# NAE1 (NEDD8-activating enzyme E1 regulatory subunit), Gallus gallus [Q5ZIE6]

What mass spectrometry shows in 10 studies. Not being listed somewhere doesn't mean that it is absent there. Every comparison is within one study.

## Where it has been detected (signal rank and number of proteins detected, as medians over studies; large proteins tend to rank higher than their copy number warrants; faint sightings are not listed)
- brain [#1000 of 6300 (1 study)]
- DT40 cells [#1200 of 5100 (2 studies, 1000 to 1300)]
- chondrogenic micromass culture [#1400 of 5900 (1 study)]
- midbrain [#1400 of 5800 (1 study)]
- DF-1 cells [#1100 of 2800 (1 study)]
- bursa of Fabricius (Gallus gallus with Reticuloendotheliosis virus) [#1600 of 5600 (1 study)]
- breast muscle [#860 of 1300 (1 study)]
- DF-1 cells (Gallus gallus with Infectious bursal disease virus) [#1300 of 2900 (1 study)]
- liver [#3000 of 5300 (1 study)]

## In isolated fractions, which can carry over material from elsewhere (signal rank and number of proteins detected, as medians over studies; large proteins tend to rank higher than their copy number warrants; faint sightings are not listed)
- DT40 cells, chromatin [#1500 of 5700 (1 study)]

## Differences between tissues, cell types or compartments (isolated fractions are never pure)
- Gallus gallus embryo cells; migrasomes (collagen) vs cell body: 1.4× lower (n=3)
- Gallus gallus embryo cells; migrasomes (trypsin) vs cell body: 1.4× lower (n=2)